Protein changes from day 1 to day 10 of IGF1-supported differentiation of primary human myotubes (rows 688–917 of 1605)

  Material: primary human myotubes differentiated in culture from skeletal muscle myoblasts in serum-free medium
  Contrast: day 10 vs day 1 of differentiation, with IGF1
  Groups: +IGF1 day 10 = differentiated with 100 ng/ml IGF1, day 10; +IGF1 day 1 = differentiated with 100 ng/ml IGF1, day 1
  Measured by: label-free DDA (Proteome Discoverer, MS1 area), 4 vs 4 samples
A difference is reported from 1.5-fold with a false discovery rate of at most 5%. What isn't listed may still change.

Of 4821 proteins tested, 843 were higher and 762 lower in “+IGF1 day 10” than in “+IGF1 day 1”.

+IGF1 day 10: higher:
Gene,Protein,Factor
UBE4B,Ubiquitin conjugation factor E4 B,2.6x
DGLUCY,"D-glutamate cyclase, mitochondrial",2.6x
APOE,Apolipoprotein E,2.6x
SMURF2,E3 ubiquitin-protein ligase SMURF2,2.6x
TTN,Titin,2.6x
GOT1,"Aspartate aminotransferase, cytoplasmic",2.6x
PDLIM2,PDZ and LIM domain protein 2,2.6x
CPQ,Carboxypeptidase Q,2.6x
ME1,NADP-dependent malic enzyme,2.6x
TMEM120A,Transmembrane protein 120A,2.5x
CDK18,Cyclin-dependent kinase 18,2.5x
AP1S2,AP-1 complex subunit sigma-2,2.5x
SLC1A4,Neutral amino acid transporter A,2.5x
ARFGAP1,ADP-ribosylation factor GTPase-activating protein 1,2.5x
NUDCD2,NudC domain-containing protein 2,2.5x
CKB,Creatine kinase B-type,2.5x
MTHFR,Methylenetetrahydrofolate reductase (NADPH),2.5x
TBC1D24,TBC1 domain family member 24,2.5x
ENDOD1,Endonuclease domain-containing 1 protein,2.5x
CERT1,Ceramide transfer protein,2.5x
ECHS1,"Enoyl-CoA hydratase, mitochondrial",2.5x
CHCHD2P9,"Putative coiled-coil-helix-coiled-coil-helix domain-containing protein CHCHD2P9, mitochondrial",2.5x
PPME1,Protein phosphatase methylesterase 1,2.5x
VASN,Vasorin,2.5x
GSN,Gelsolin,2.4x
MICU2,"Calcium uptake protein 2, mitochondrial",2.4x
TEX2,Testis-expressed protein 2,2.4x
ARHGAP10,Rho GTPase-activating protein 10,2.4x
SNAPIN,SNARE-associated protein Snapin,2.4x
AGL,Glycogen debranching enzyme,2.4x
KCNN3,Small conductance calcium-activated potassium channel protein 3,2.4x
TMEM97,Sigma intracellular receptor 2,2.4x
OGA,Protein O-GlcNAcase,2.4x
YWHAG,14-3-3 protein gamma,2.4x
POTEF,POTE ankyrin domain family member F,2.4x
GYG1,Glycogenin-1,2.4x
PSAT1,Phosphoserine aminotransferase,2.4x
ANKS1A,Ankyrin repeat and SAM domain-containing protein 1A,2.4x
CLASP1,CLIP-associating protein 1,2.4x
NUDT9,"ADP-ribose pyrophosphatase, mitochondrial",2.4x
CNOT9,CCR4-NOT transcription complex subunit 9,2.4x
GPR107,Protein GPR107,2.4x
PCK2,"Phosphoenolpyruvate carboxykinase [GTP], mitochondrial",2.4x
FAM171A2,Protein FAM171A2,2.4x
AVL9,Late secretory pathway protein AVL9 homolog,2.4x
IGFBP7,Insulin-like growth factor-binding protein 7,2.4x
FBXO30,F-box only protein 30,2.4x
PVR,Poliovirus receptor,2.4x
MOCS2,Molybdopterin synthase catalytic subunit,2.4x
ALDH4A1,"Delta-1-pyrroline-5-carboxylate dehydrogenase, mitochondrial",2.3x
RIOK3,Serine/threonine-protein kinase RIO3,2.3x
NOL3,Nucleolar protein 3,2.3x
ACLY,ATP-citrate synthase,2.3x
MAP1A,Microtubule-associated protein 1A,2.3x
ITGA11,Integrin alpha-11,2.3x
MTMR12,Myotubularin-related protein 12,2.3x
CDC37L1,Hsp90 co-chaperone Cdc37-like 1,2.3x
ECH1,"Delta(3,5)-Delta(2,4)-dienoyl-CoA isomerase, mitochondrial",2.3x
MEF2C,Myocyte-specific enhancer factor 2C,2.3x
COL4A1,Collagen alpha-1(IV) chain,2.3x
UBAP2,Ubiquitin-associated protein 2,2.3x
GRB2,Growth factor receptor-bound protein 2,2.3x
APOO,MICOS complex subunit MIC26,2.3x
ABCB6,ATP-binding cassette sub-family B member 6,2.3x
CASP3,Caspase-3,2.3x
GRPEL1,"GrpE protein homolog 1, mitochondrial",2.3x
GCLC,Glutamate--cysteine ligase catalytic subunit,2.3x
VPS37C,Vacuolar protein sorting-associated protein 37C,2.3x
HIBADH,"3-hydroxyisobutyrate dehydrogenase, mitochondrial",2.3x
ARMCX3,Armadillo repeat-containing X-linked protein 3,2.3x
HSD17B8,(3R)-3-hydroxyacyl-CoA dehydrogenase,2.3x
CDV3,Protein CDV3 homolog,2.2x
PSPH,Phosphoserine phosphatase,2.2x
XRN1,5'-3' exoribonuclease 1,2.2x
CAVIN4,Caveolae-associated protein 4,2.2x
CD47,Leukocyte surface antigen CD47,2.2x
JSRP1,Junctional sarcoplasmic reticulum protein 1,2.2x
HADH,"Hydroxyacyl-coenzyme A dehydrogenase, mitochondrial",2.2x
ATP2A2,Sarcoplasmic/endoplasmic reticulum calcium ATPase 2,2.2x
USP7,Ubiquitin carboxyl-terminal hydrolase 7,2.2x
FXR1,RNA-binding protein FXR1,2.2x
KATNB1,Katanin p80 WD40 repeat-containing subunit B1,2.2x
TACO1,Translational activator of cytochrome c oxidase 1,2.2x
SRPK3,SRSF protein kinase 3,2.2x
GATB,"Glutamyl-tRNA(Gln) amidotransferase subunit B, mitochondrial",2.2x
ITGA6,Integrin alpha-6,2.2x
FKBP1A,Peptidyl-prolyl cis-trans isomerase FKBP1A,2.2x
PFDN2,Prefoldin subunit 2,2.2x
CYB5B,Cytochrome b5 type B,2.2x
NME3,Nucleoside diphosphate kinase 3,2.2x
ACO1,Cytoplasmic aconitate hydratase,2.2x
SYTL2,Synaptotagmin-like protein 2,2.2x
GPX7,Glutathione peroxidase 7,2.2x
DOK3,Docking protein 3,2.2x
MICAL1,[F-actin]-monooxygenase MICAL1,2.2x
STAT5B,Signal transducer and activator of transcription 5B,2.2x
RAB10,Ras-related protein Rab-10,2.2x
CCDC88A,Girdin,2.2x
LSS,Lanosterol synthase,2.1x
PHPT1,14 kDa phosphohistidine phosphatase,2.1x
NT5DC3,5'-nucleotidase domain-containing protein 3,2.1x
MCU,"Calcium uniporter protein, mitochondrial",2.1x
RAB12,Ras-related protein Rab-12,2.1x
COL5A1,Collagen alpha-1(V) chain,2.1x
INTS1,Integrator complex subunit 1,2.1x
KLC1,Kinesin light chain 1,2.1x
ALDH1B1,"Aldehyde dehydrogenase X, mitochondrial",2.1x
PSAP,Prosaposin,2.1x
PGM5,Phosphoglucomutase-like protein 5,2.1x
CRYZL1,Quinone oxidoreductase-like protein 1,2.1x
INPP4B,Inositol polyphosphate 4-phosphatase type II,2.1x
STRN3,Striatin-3,2.1x
MPC2,Mitochondrial pyruvate carrier 2,2.1x
MFN2,Mitofusin-2,2.1x
SPRYD4,SPRY domain-containing protein 4,2.1x

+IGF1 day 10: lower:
Gene,Protein name,Factor
FAF2,FAS-associated factor 2,2.1x
SYMPK,Symplekin,2.1x
KRT18,"Keratin, type I cytoskeletal 18",2.1x
DTYMK,Thymidylate kinase,2x
ARHGEF12,Rho guanine nucleotide exchange factor 12,2x
CD151,CD151 antigen,2x
RIPK1,Receptor-interacting serine/threonine-protein kinase 1,2x
LZTS1,Leucine zipper putative tumor suppressor 1,2x
SYNE2,Nesprin-2,2x
NOB1,RNA-binding protein NOB1,2x
PAWR,PRKC apoptosis WT1 regulator protein,2x
ATP2B1,Plasma membrane calcium-transporting ATPase 1,2x
CD109,CD109 antigen,2x
GMPS,GMP synthase [glutamine-hydrolyzing],2x
PRMT3,Protein arginine N-methyltransferase 3,2x
AKT3,RAC-gamma serine/threonine-protein kinase,2x
ZNFX1,NFX1-type zinc finger-containing protein 1,2x
GPC6,Glypican-6,2x
PAK1IP1,p21-activated protein kinase-interacting protein 1,2x
PNO1,RNA-binding protein PNO1,2x
RHOC,Rho-related GTP-binding protein RhoC,2x
FSCN1,Fascin,2x
ADAR,Double-stranded RNA-specific adenosine deaminase,2x
PSD3,PH and SEC7 domain-containing protein 3,2x
ELAC2,Zinc phosphodiesterase ELAC protein 2,2x
RABGAP1L,Rab GTPase-activating protein 1-like,2x
DDAH1,"N(G),N(G)-dimethylarginine dimethylaminohydrolase 1",2x
FIP1L1,Pre-mRNA 3'-end-processing factor FIP1,2x
CCDC25,Coiled-coil domain-containing protein 25,2x
TPRG1L,Tumor protein p63-regulated gene 1-like protein,2x
RPA1,Replication protein A 70 kDa DNA-binding subunit,2x
RDX,Radixin,2x
YWHAQ,14-3-3 protein theta,2x
SMAP2,Stromal membrane-associated protein 2,2x
PAPSS1,Bifunctional 3'-phosphoadenosine 5'-phosphosulfate synthase 1,2x
ANPEP,Aminopeptidase N,2x
ABCC1,Multidrug resistance-associated protein 1,2x
PLCB4,"1-phosphatidylinositol 4,5-bisphosphate phosphodiesterase beta-4",2x
PTGR3,Prostaglandin reductase 3,2x
RFTN1,Raftlin,2x
METTL14,N(6)-adenosine-methyltransferase non-catalytic subunit METTL14,2x
SLC44A1,Choline transporter-like protein 1,2x
NUP107,Nuclear pore complex protein Nup107,2x
POLDIP3,Polymerase delta-interacting protein 3,2x
SLC2A3,"Solute carrier family 2, facilitated glucose transporter member 3",2x
MCM2,DNA replication licensing factor MCM2,2x
ZNF598,E3 ubiquitin-protein ligase ZNF598,2x
HIP1,Huntingtin-interacting protein 1,2x
VWA8,von Willebrand factor A domain-containing protein 8,2x
CORO1A,Coronin-1A,2x
STING1,Stimulator of interferon genes protein,1.9x
COTL1,Coactosin-like protein,1.9x
NQO1,NAD(P)H dehydrogenase [quinone] 1,1.9x
SLC4A4,Electrogenic sodium bicarbonate cotransporter 1,1.9x
MEST,Mesoderm-specific transcript homolog protein,1.9x
GALT,Galactose-1-phosphate uridylyltransferase,1.9x
MOB1A,MOB kinase activator 1A,1.9x
DPF2,Zinc finger protein ubi-d4,1.9x
TNS3,Tensin-3,1.9x
XPO6,Exportin-6,1.9x
WDR11,WD repeat-containing protein 11,1.9x
ERLIN1,Erlin-1,1.9x
GPX1,Glutathione peroxidase 1,1.9x
SSRP1,FACT complex subunit SSRP1,1.9x
NRP1,Neuropilin-1,1.9x
F3,Tissue factor,1.9x
MFAP1,Microfibrillar-associated protein 1,1.9x
TGM2,Protein-glutamine gamma-glutamyltransferase 2,1.9x
ZNF512,Zinc finger protein 512,1.9x
TBC1D23,TBC1 domain family member 23,1.9x
H3C1,Histone H3.1,1.9x
BYSL,Bystin,1.9x
ATL3,Atlastin-3,1.9x
RNF114,E3 ubiquitin-protein ligase RNF114,1.9x
SPATS2,Spermatogenesis-associated serine-rich protein 2,1.9x
DNAJC8,DnaJ homolog subfamily C member 8,1.9x
LRRFIP2,Leucine-rich repeat flightless-interacting protein 2,1.9x
NUP98,Nuclear pore complex protein Nup98-Nup96,1.9x
SLC30A1,Proton-coupled zinc antiporter SLC30A1,1.9x
DDX39A,ATP-dependent RNA helicase DDX39A,1.9x
CDH11,Cadherin-11,1.9x
MTA1,Metastasis-associated protein MTA1,1.9x
CNN2,Calponin-2,1.9x
INTS5,Integrator complex subunit 5,1.9x
HPF1,Histone PARylation factor 1,1.9x
SMC2,Structural maintenance of chromosomes protein 2,1.9x
MRPL47,Large ribosomal subunit protein uL29m,1.9x
H2AC21,Histone H2A type 2-B,1.9x
CCN1,CCN family member 1,1.9x
RIN1,Ras and Rab interactor 1,1.9x
SAMD4B,Protein Smaug homolog 2,1.9x
GLS,"Glutaminase kidney isoform, mitochondrial",1.9x
SUOX,"Sulfite oxidase, mitochondrial",1.9x
TOMM34,Mitochondrial import receptor subunit TOM34,1.9x
RANGAP1,Ran GTPase-activating protein 1,1.9x
LXN,Latexin,1.9x
ANKMY2,Ankyrin repeat and MYND domain-containing protein 2,1.9x
MGLL,Monoglyceride lipase,1.9x
PRPF38A,Pre-mRNA-splicing factor 38A,1.9x
LMO7,LIM domain only protein 7,1.9x
PXDN,Peroxidasin homolog,1.9x
DNAJC16,DnaJ homolog subfamily C member 16,1.9x
CDH13,Cadherin-13,1.9x
ELOVL1,Very long chain fatty acid elongase 1,1.9x
EXOSC8,Exosome complex component RRP43,1.9x
LPCAT2,Lysophosphatidylcholine acyltransferase 2,1.9x
PLOD2,"Procollagen-lysine,2-oxoglutarate 5-dioxygenase 2",1.9x
RRM1,Ribonucleoside-diphosphate reductase large subunit,1.9x
BST1,ADP-ribosyl cyclase/cyclic ADP-ribose hydrolase 2,1.9x
DGKA,Diacylglycerol kinase alpha,1.9x
CAMK1,Calcium/calmodulin-dependent protein kinase type 1,1.9x
MAN1B1,"Endoplasmic reticulum mannosyl-oligosaccharide 1,2-alpha-mannosidase",1.9x
UBA2,SUMO-activating enzyme subunit 2,1.9x
CNOT3,CCR4-NOT transcription complex subunit 3,1.9x
WRNIP1,ATPase WRNIP1,1.9x